Gallus gallus Ubiquinone biosynthesis protein (COQ9) [F1P310]

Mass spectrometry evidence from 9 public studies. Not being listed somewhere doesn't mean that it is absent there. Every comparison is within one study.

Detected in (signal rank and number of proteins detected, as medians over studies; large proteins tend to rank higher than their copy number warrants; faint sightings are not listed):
breast muscle; rank 440 of 1300 (1 study)
liver; rank 1200 of 5300 (1 study)
DT40 cells; rank 2100 of 5100 (2 studies, 1700 to 2400)
midbrain; rank 2500 of 5800 (1 study)
chondrogenic micromass culture; rank 2700 of 5900 (1 study)
brain; rank 3600 of 6300 (1 study)

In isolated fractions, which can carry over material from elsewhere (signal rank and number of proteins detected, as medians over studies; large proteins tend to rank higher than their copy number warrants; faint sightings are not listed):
pectoralis major muscle, sarcoplasmic reticulum; rank 420 of 1700 (1 study)

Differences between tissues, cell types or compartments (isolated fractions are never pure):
Gallus gallus embryo cells | migrasomes (trypsin) vs cell body | 2.3× higher (n=2)